## FKBP15 FK506-binding protein 15, Homo sapiens (entries 1 to 268 of 806)

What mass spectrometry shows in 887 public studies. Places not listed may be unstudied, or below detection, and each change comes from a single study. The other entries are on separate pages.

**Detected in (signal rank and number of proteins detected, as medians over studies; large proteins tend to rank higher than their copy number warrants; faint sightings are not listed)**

MCF7 and T47D cells [rank 340 of 7400 (1 study)]
pleura [rank 340 of 5500 (1 study)]
nasal secretions [rank 250 of 1400 (1 study)]
esophageal epithelium [rank 350 of 2500 (1 study)]
iPSC-derived retinal pigment epithelium [rank 610 of 7600 (1 study)]
OCI-Ly1 cells [rank 690 of 7900 (1 study)]
foreskin fibroblasts [rank 670 of 7200 (1 study)]
spleen [rank 450 of 3200 (1 study)]
cultured breast cell line [rank 660 of 6900 (1 study)]
NALM-6 cells [rank 790 of 8100 (1 study)]
RERF-LC-KJ cells [rank 510 of 3300 (1 study)]
HFFF2 cells [rank 760 of 6700 (1 study)]
1BR3-hTERT cells [rank 850 of 7400 (1 study)]
fibroblasts (Homo sapiens with Murine respirovirus) [rank 850 of 7300 (1 study)]
HFFF-TERT fibroblasts (Homo sapiens with Human betaherpesvirus 5) [rank 860 of 7000 (2 studies, 800 to 930)]
skin-derived mast cells [rank 680 of 4100 (1 study)]
macrophages [rank 640 of 3600 (2 studies, 350 to 940)]
K029A cells [rank 880 of 6600 (1 study)]
iPSC-derived neuronal cells [rank 980 of 7600 (1 study)]
HFFF2 cells (Homo sapiens with Human betaherpesvirus 5) [rank 970 of 6800 (1 study)]
KBM-7 cells [rank 1000 of 7500 (1 study)]
HFFF-TERT fibroblasts [rank 1000 of 6900 (2 studies, 770 to 1200)]
HaCaT cells (Homo sapiens with Human alphaherpesvirus 1) [rank 920 of 5800 (1 study)]
BT-549 cells [rank 1000 of 7000 (3 studies, 790 to 1100)]
mature monocyte-derived dendritic cells (Homo sapiens with human herpesvirus 1) [rank 760 of 3800 (1 study)]
neutrophils [rank 670 of 2900 (5 studies, 280 to 1900)]
mature monocyte-derived dendritic cells (Homo sapiens with human herpesvirus 2) [rank 780 of 3800 (1 study)]
kidney tubulointerstitium [rank 1100 of 6800 (1 study)]
HFFF-TERT fibroblasts (Homo sapiens with Vaccinia virus) [rank 1100 of 6900 (2 studies, 850 to 1300)]
iPSC-derived macrophages [rank 880 of 4500 (4 studies, 730 to 1700)]
LN-229 cells [rank 430 of 1100 (1 study)]
monocyte-derived mature dendritic cells (Homo sapiens with Human alphaherpesvirus 1) [rank 840 of 3900 (1 study)]
MRC-5 cells (Homo sapiens with Simian adenovirus Y25 with Severe acute respiratory syndrome coronavirus 2) [rank 1000 of 5900 (1 study)]
osteoblasts [rank 1200 of 7100 (1 study)]
retinal pigment epithelium [rank 1200 of 7100 (1 study)]
RCC4 cells [rank 1100 of 6300 (1 study)]
1321N1 cells [rank 1500 of 11000 (1 study)]
MDA-MB-231-LM2 cells [rank 1100 of 5600 (1 study)]
TIG-3 cells [rank 1200 of 6700 (1 study)]
NCI-H1568 cells [rank 1200 of 7200 (1 study)]
mesangial cells [rank 1200 of 6800 (1 study)]
monocyte-derived mature dendritic cells (Homo sapiens with Human alphaherpesvirus 2) [rank 920 of 3900 (1 study)]
CD34+ hematopoietic stem/progenitor cells [rank 1200 of 7000 (1 study)]
NCI-H929 cells [rank 1400 of 8500 (1 study)]
skeletal muscle myotubes [rank 860 of 3300 (1 study)]
JJN-3 cells [rank 1400 of 8400 (1 study)]
SEM cells [rank 1400 of 8100 (1 study)]
kidney tubular epithelial cells [rank 1400 of 9200 (1 study)]
HT-29 cells [rank 1400 of 9100 (3 studies, 1100 to 3200)]
iPSC-derived cardioids [rank 1000 of 4600 (1 study)]
mesenchymal stem cells [rank 1200 of 6300 (3 studies, 930 to 2300)]
PNT1A cells [rank 1100 of 5300 (1 study)]
synovial membrane [rank 1300 of 7000 (1 study)]
fibroblasts (Homo sapiens with human cytomegalovirus) [rank 1200 of 6600 (1 study)]
monocyte-derived mature dendritic cells [rank 960 of 3900 (1 study)]
tumor [rank 1200 of 6200 (1 study)]
THP-1 macrophages (Homo sapiens with Vaccinia virus) [rank 1300 of 7200 (1 study)]
LM2 cells [rank 1300 of 7400 (1 study)]
microglia [rank 1300 of 7200 (1 study)]
GSC456 glioblastoma stem cells [rank 1300 of 7000 (1 study)]
B cells [rank 1100 of 4900 (2 studies, 590 to 1600)]
iPSC-derived microglia [rank 1100 of 4800 (4 studies, 360 to 2100)]
endothelial colony forming cells [rank 1500 of 8300 (1 study)]
osteosarcoma cells [rank 1300 of 7100 (1 study)]
mammary xenograft tumor (Homo sapiens with Mus musculus) [rank 1400 of 8100 (1 study)]
cervical squamous cell carcinoma cells [rank 1300 of 6300 (1 study)]
A-498 cells [rank 1200 of 5300 (2 studies, 880 to 1500)]
iPSC-derived neural cells [rank 1500 of 8300 (1 study)]
ovarian clear cell carcinoma cells [rank 1300 of 6100 (1 study)]
Ishikawa cells [rank 1400 of 6800 (1 study)]
pancreatic neuroendocrine neoplasm [rank 1400 of 7000 (1 study)]
hepatic progenitor cells [rank 970 of 3400 (1 study)]
SNU-423 cells [rank 1400 of 6600 (1 study)]
BT40 cells [rank 1200 of 4600 (1 study)]
urothelial cells (Homo sapiens with BK polyomavirus) [rank 1500 of 7500 (1 study)]
urothelial cells [rank 1500 of 7500 (1 study)]
peripheral blood AML blasts [rank 1300 of 5500 (1 study)]
blood neutrophils [rank 1100 of 3800 (9 studies, middle half 980 to 1500)]
hepatocyte-like cells [rank 990 of 3300 (1 study)]
pericytes (Homo sapiens with Human immunodeficiency virus 1 with Severe acute respiratory syndrome coronavirus 2) [rank 1400 of 6500 (1 study)]
pericytes (Homo sapiens with Severe acute respiratory syndrome coronavirus 2) [rank 1400 of 6500 (1 study)]
THP-1 macrophages [rank 1200 of 4800 (9 studies, middle half 1100 to 1900)]
monocytes [rank 960 of 2900 (4 studies, 440 to 1600)]
mature monocyte-derived dendritic cells [rank 1100 of 3800 (1 study)]
LS1034 cells [rank 1600 of 7900 (1 study)]
MEL202 R625G-DEG cells [rank 1600 of 7900 (1 study)]
midbrain organoids [rank 1400 of 6300 (1 study)]
Ewing sarcoma cells [rank 1500 of 7300 (1 study)]
bronchoalveolar lavage fluid [rank 1000 of 3300 (2 studies, 820 to 1200)]
SK-MEL-147 cells [rank 1600 of 8000 (1 study)]
monocyte-derived macrophages [rank 1100 of 3900 (10 studies, middle half 650 to 1300)]
A549 cells (Homo sapiens with Simian adenovirus Y25 with Severe acute respiratory syndrome coronavirus 2) [rank 1400 of 6400 (1 study)]
platelets [rank 1100 of 3500 (4 studies, 990 to 1400)]
SW1990 cells [rank 1500 of 7000 (1 study)]
Panc 10.05 cells [rank 1300 of 5500 (1 study)]
keratinocytes [rank 1200 of 4200 (2 studies, 690 to 1700)]
lymphoblastoid cells [rank 1100 of 3600 (2 studies, 420 to 1800)]
HaCaT cells [rank 1400 of 5800 (5 studies, 930 to 2300)]
pericytes [rank 1500 of 6500 (1 study)]
renal proximal tubular epithelial cells [rank 1600 of 7500 (1 study)]
BLM cells [rank 1700 of 7700 (1 study)]
blood platelets [rank 1100 of 3700 (2 studies, 1100 to 1200)]
iPSC-derived astrocytes (Homo sapiens with JC polyomavirus) [rank 1700 of 7600 (1 study)]
monocyte-derived dendritic cells [rank 880 of 2100 (1 study)]
RC-K8 cells [rank 1700 of 7800 (1 study)]
sonicate fluid [rank 1000 of 2700 (1 study)]
renal proximal tubular epithelial cells (Homo sapiens with BK polyomavirus) [rank 1700 of 7500 (1 study)]
HFFF-TERT fibroblasts (Homo sapiens with human cytomegalovirus) [rank 1500 of 5800 (1 study)]
hepatic stellate cells [rank 1500 of 6400 (1 study)]
peripheral blood mononuclear cells [rank 1500 of 5900 (5 studies, 460 to 2200)]
ABC-1 cells [rank 1100 of 3300 (1 study)]
circulating osteoprogenitor cells [rank 1000 of 2900 (1 study)]
lentoid bodies [rank 1800 of 8700 (1 study)]
H4 cells [rank 1400 of 5100 (1 study)]
D283 Med cells [rank 1900 of 9600 (1 study)]
liver sinusoidal endothelial cells [rank 1600 of 6800 (1 study)]
pancreatic tumor [rank 1800 of 8200 (2 studies, 1400 to 2200)]
lung microvascular endothelial cells [rank 1300 of 4600 (1 study)]
SNU-C5 cells (Homo sapiens with Escherichia coli) [rank 1900 of 9100 (1 study)]
fibroblasts [rank 1700 of 7300 (3 studies, 840 to 3600)]
MD55A3 cells [rank 1700 of 7700 (1 study)]
peripheral blood leukemia cells [rank 1500 of 5600 (3 studies, 1300 to 1700)]
OKF6/TERT1 cells [rank 1300 of 4100 (1 study)]
T47D cells [rank 1500 of 5200 (6 studies, 580 to 2400)]
BT-20 cells [rank 1600 of 6000 (2 studies, 1200 to 2000)]
MelJuSo cells [rank 1700 of 6700 (1 study)]
embryoid bodies [rank 1800 of 7200 (1 study)]
NCI-H1975 cells [rank 1500 of 5500 (2 studies, 1200 to 1900)]
GAMG cells [rank 1700 of 7000 (2 studies, 1500 to 2000)]
TEX cells [rank 1700 of 6800 (1 study)]
A1847 cells [rank 1400 of 4400 (1 study)]
low-density neutrophils [rank 1200 of 3200 (1 study)]
organotypic epidermis [rank 1700 of 6700 (1 study)]
MOLT-4 cells [rank 1600 of 5600 (2 studies, 1200 to 2000)]
valve interstitial cells [rank 1800 of 7600 (1 study)]
giant cell tumor of bone cells [rank 1800 of 7000 (1 study)]
DAOY cells [rank 1600 of 5900 (2 studies, 1100 to 2100)]
U-87 MG cells [rank 1800 of 7400 (3 studies, 1800 to 2500)]
T-ALL cells [rank 1800 of 7500 (1 study)]
HLE-B3 cells [rank 1400 of 4600 (1 study)]
NB1 cells [rank 1900 of 8300 (2 studies, 640 to 3200)]
SaOS-2 cells [rank 1800 of 7000 (1 study)]
low-grade serous ovarian cancer cells [rank 1200 of 3400 (1 study)]
meibomian gland carcinoma cells [rank 1300 of 3800 (1 study)]
SNU-C5 cells [rank 1900 of 8000 (1 study)]
bone marrow mesenchymal stem cells [rank 1600 of 5500 (2 studies, 1200 to 2000)]
endothelial cells [rank 1400 of 4300 (1 study)]
Mono-Mac-6 cells [rank 1700 of 6000 (1 study)]
kidney organoids [rank 1400 of 4200 (1 study)]
UPMM3 cells [rank 1200 of 3200 (1 study)]
BJ fibroblasts [rank 1100 of 2500 (1 study)]
OVCAR-8 cells [rank 1700 of 6300 (2 studies, 1100 to 2400)]
HCA2 fibroblasts [rank 980 of 2000 (1 study)]
mammary epithelial and breast cancer cell lines [rank 1500 of 4300 (1 study)]
urothelial tumoroids [rank 1400 of 3800 (1 study)]
MRC-5 cells [rank 1500 of 4700 (2 studies, 1000 to 2000)]
SK-MEL-28 cells [rank 2300 of 11000 (1 study)]
NT2-D1 cells [rank 1500 of 4800 (1 study)]
glioblastoma cells [rank 1900 of 7200 (3 studies, 1700 to 2900)]
HPAC cells [rank 1800 of 6100 (1 study)]
RKO cells [rank 1700 of 5900 (7 studies, 870 to 1900)]
luminal progenitor cells [rank 1700 of 5800 (1 study)]
bone marrow stromal stem cells [rank 1400 of 3700 (1 study)]
bone marrow reticulocytes [rank 950 of 1700 (1 study)]
MCF-7 cells [rank 1700 of 5400 (25 studies, middle half 1300 to 2500)]
prostate tumor xenograft [rank 880 of 1500 (1 study)]
AC16 cells (Homo sapiens with Severe acute respiratory syndrome coronavirus 2) [rank 1500 of 4400 (1 study)]
lymphoma cell lines [rank 2200 of 9100 (1 study)]
T2 cells [rank 1600 of 4700 (1 study)]
metastatic pancreatic ductal adenocarcinoma tumor [rank 1900 of 7000 (1 study)]
prefrontal cortex [rank 2100 of 8500 (1 study)]
WM239A cells [rank 2000 of 7200 (1 study)]
A549 cells (Homo sapiens with Severe acute respiratory syndrome coronavirus 2) [rank 1800 of 6000 (2 studies)]
A549-hACE2 cells [rank 1900 of 6700 (1 study)]
NCM460 cells [rank 860 of 1300 (1 study)]
glioma stem cells [rank 2000 of 7000 (3 studies, 1900 to 2900)]
H1299 cells [rank 2000 of 7500 (2 studies, 920 to 3100)]
reticulocytes [rank 810 of 1200 (1 study)]
SNU-387 cells [rank 1900 of 6300 (2 studies, 1100 to 2600)]
SUM159PT cells [rank 1800 of 5600 (5 studies, 910 to 3400)]
BJ-5ta cells [rank 1900 of 6400 (1 study)]
A549-hACE2 cells (Homo sapiens with Severe acute respiratory syndrome coronavirus 2) [rank 2000 of 6700 (1 study)]
memory T cells [rank 1800 of 5500 (1 study)]
ML-2 cells [rank 1800 of 5800 (1 study)]
intermediate monocytes [rank 1500 of 4100 (1 study)]
placenta barrier model [rank 2000 of 7000 (1 study)]
monocytes (Homo sapiens with Zika virus) [rank 1300 of 2800 (1 study)]
articular chondrocytes [rank 2100 of 7200 (1 study)]
SK-MEL-2 cells [rank 2000 of 6600 (1 study)]
HCT-15 cells [rank 1900 of 5900 (2 studies, 1500 to 2300)]
skeletal muscle fibers [rank 1300 of 2800 (2 studies, 1200 to 1400)]
epithelial cells [rank 1300 of 2900 (1 study)]
SK-BR-3 cells [rank 1900 of 5700 (2 studies, 1300 to 2400)]
BxPC-3 cells [rank 1400 of 3400 (2 studies)]
trophoblast stem cells [rank 1600 of 4400 (1 study)]
bone marrow plasma cells [rank 1700 of 4900 (2 studies, 1400 to 2000)]
kidney cortex [rank 1900 of 6200 (1 study)]
skeletal muscle [rank 1600 of 4100 (2 studies, 1400 to 1700)]
dental pulp stem cells [rank 1600 of 4400 (1 study)]
tumor-associated macrophages [rank 1700 of 4700 (2 studies, 680 to 2700)]
KM12L4a cells [rank 1900 of 5600 (1 study)]
SW480 and SW620 cells [rank 1500 of 3700 (1 study)]
naive pluripotent stem cells [rank 1600 of 4300 (1 study)]
COR-L24 cells [rank 2300 of 8500 (1 study)]
MDA-MB-468 cells [rank 2000 of 6200 (4 studies, 760 to 2900)]
fibroblasts (Homo sapiens with Human betaherpesvirus 5) [rank 2100 of 6900 (1 study)]
EGI-1 cells [rank 1900 of 5800 (1 study)]
ARPE-19 cells [rank 2100 of 6600 (2 studies, 980 to 3200)]
EOL-1 cells [rank 2000 of 5900 (1 study)]
T24 cells [rank 1900 of 5700 (3 studies, 1100 to 2600)]
HUVEC-CS cells [rank 2000 of 5900 (1 study)]
dermal lymphatic endothelial cells [rank 1700 of 4600 (1 study)]
NCI-H660 cells [rank 2500 of 9500 (1 study)]
Hep3B2.1-7 cells [rank 2100 of 6600 (1 study)]
UPMM2 cells [rank 1400 of 3000 (1 study)]
LNCaP AI cells [rank 2100 of 6700 (1 study)]
A549 cells [rank 2100 of 6700 (20 studies, middle half 1700 to 2800)]
placental villi [rank 1500 of 3200 (1 study)]
NUGC-4 cells [rank 1300 of 2300 (1 study)]
UPMD2 cells [rank 1500 of 3200 (1 study)]
lung [rank 1900 of 5300 (6 studies, 970 to 3000)]
SK-MEL-239 cells [rank 1800 of 4700 (1 study)]
bone marrow mesenchymal stromal cells [rank 2000 of 5800 (1 study)]
OCI-AML3 cells [rank 1900 of 5200 (2 studies, 1800 to 2000)]
honeycomb cyst airway [rank 1600 of 3500 (1 study)]
LS180 cells [rank 2800 of 11000 (1 study)]
MM6 cells [rank 2000 of 5900 (1 study)]
HFE145 cells [rank 1300 of 2400 (1 study)]
KMS-34 cells [rank 1800 of 4700 (1 study)]
UMRC-2 cells [rank 1300 of 2400 (1 study)]
placental villi (Homo sapiens with Zika virus) [rank 1500 of 3200 (1 study)]
glioblastoma tumor [rank 1500 of 3100 (1 study)]
SD-1 cells [rank 2000 of 5700 (1 study)]
MM.1S cells [rank 2000 of 5900 (7 studies, 1200 to 2800)]
HFF-1 cells (Homo sapiens with Human betaherpesvirus 5) [rank 1900 of 5100 (1 study)]
embryonic stem cells [rank 2500 of 9000 (3 studies, 2200 to 3000)]
synovial fibroblasts [rank 2100 of 6000 (1 study)]
C-28/I2 cells [rank 1700 of 3800 (1 study)]
melanoma [rank 2300 of 7400 (2 studies, 2200 to 2500)]
NCI-H292 cells [rank 2100 of 6000 (1 study)]
HK-2 cells (Homo sapiens with Severe acute respiratory syndrome coronavirus 2) [rank 1800 of 4300 (1 study)]
LX-2 cells [rank 2300 of 7300 (2 studies, 1700 to 3000)]
A549 cells (Homo sapiens with Influenza A virus) [rank 2300 of 7100 (4 studies, 2100 to 3600)]
hTERT RPE-1 cells [rank 2300 of 7100 (3 studies, 1200 to 2300)]
OCI-AML5 cells [rank 2100 of 5900 (1 study)]
LM3 cells [rank 2000 of 5300 (1 study)]
vertebra [rank 2100 of 5700 (1 study)]
liver spheroids [rank 2100 of 5900 (1 study)]
Purkinje cells [rank 1600 of 3400 (1 study)]
HT-1080 cells [rank 2500 of 8200 (3 studies, 2100 to 2900)]
MCF10A cells [rank 2300 of 6800 (6 studies, 980 to 4400)]
Huh7 cells (Homo sapiens with MERS coronavirus) [rank 2300 of 6900 (1 study)]
nasal epithelium ALI culture [rank 1800 of 4300 (1 study)]
myoblasts (Homo sapiens with Zika virus) [rank 1600 of 3300 (1 study)]
Ramos cells [rank 2100 of 5500 (4 studies, 1400 to 2700)]
A431 cells [rank 2500 of 8000 (2 studies, 1900 to 3100)]
skull [rank 1800 of 4200 (2 studies, 1700 to 2000)]
prostate cancer organoids [rank 2400 of 7100 (1 study)]
SK-N-SH cells (Homo sapiens with Severe acute respiratory syndrome coronavirus 2) [rank 1900 of 4600 (1 study)]
myoblasts [rank 1700 of 3400 (1 study)]
iPSC-derived endothelial cells [rank 2400 of 6700 (1 study)]
OCI cells [rank 1500 of 2900 (1 study)]
WPMY-1 cells [rank 1600 of 3100 (1 study)]
U1 cells (Homo sapiens with Human immunodeficiency virus 1) [rank 2300 of 6400 (1 study)]
MNT-1 cells [rank 2200 of 5800 (2 studies, 1200 to 3100)]
PLB-985 cells [rank 2200 of 5900 (1 study)]
RS4;11 cells [rank 2200 of 5800 (1 study)]
BT-474 cells [rank 2200 of 5800 (4 studies, 1000 to 3400)]